# unc-57 Endophilin-A homolog in Caenorhabditis elegans

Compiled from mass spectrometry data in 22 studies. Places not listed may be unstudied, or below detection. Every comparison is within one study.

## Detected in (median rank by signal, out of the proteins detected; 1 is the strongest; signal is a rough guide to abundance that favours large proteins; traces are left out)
young adult	no. 1300 of 5400 (1 study)
whole organism	no. 1300 of 3800 (5 studies, 1100 to 1600)
embryo	no. 1100 of 1900 (1 study)
dauer larva	no. 1400 of 3100 (1 study)
whole animal	no. 1900 of 4300 (3 studies, 1200 to 2700)
L4 larva	no. 2300 of 6000 (1 study)
whole body	no. 2200 of 5100 (7 studies, 1000 to 3300)
larva	no. 1900 of 3300 (1 study)

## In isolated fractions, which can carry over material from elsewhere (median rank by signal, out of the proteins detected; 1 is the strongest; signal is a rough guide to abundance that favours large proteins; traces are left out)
whole-animal lysate, soluble fraction	no. 730 of 4000 (1 study)

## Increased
day 5 vs day 1 of adulthood, wild type, in whole adult C. elegans worms: 1.5-fold (n=4)

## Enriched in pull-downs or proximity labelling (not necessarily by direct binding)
DAF-16::TurboID pull-down vs control line pull-down, wild-type background, in streptavidin pull-downs of biotinylated proteins from whole Caenorhabditis elegans animals: 26-fold (n=3)
UFD-3 TurboID pull-down vs no TurboID control, in streptavidin pull-downs from Caenorhabditis elegans worms: 15-fold (n=3)
TurboID::NPP-14 pull-down vs TurboID::PIE-1 3'UTR control, in TurboID proximity-labelling pull-downs from adult Caenorhabditis elegans: 2-fold (n=3)
UNC-45-miniTurbo proximity labelling vs UNC-45-FLAG negative control, in streptavidin pull-downs from young adult Caenorhabditis elegans with transgenes expressed in body wall muscle: quantified only in UNC-45 miniTurbo (n=5)